## ETFB – Electron transfer flavoprotein subunit beta in Macaca fascicularis

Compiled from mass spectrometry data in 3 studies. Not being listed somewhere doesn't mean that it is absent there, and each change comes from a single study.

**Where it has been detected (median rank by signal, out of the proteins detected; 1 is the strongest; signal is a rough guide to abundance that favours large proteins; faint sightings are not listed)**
- liver: #230 of 4300 (1 study)
- spinal cord: #510 of 5200 (1 study)
- cerebral cortex: #760 of 5300 (1 study)

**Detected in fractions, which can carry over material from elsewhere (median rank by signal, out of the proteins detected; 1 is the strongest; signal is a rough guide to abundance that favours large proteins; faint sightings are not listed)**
- cerebral cortex, synaptosomes: #320 of 7900 (1 study)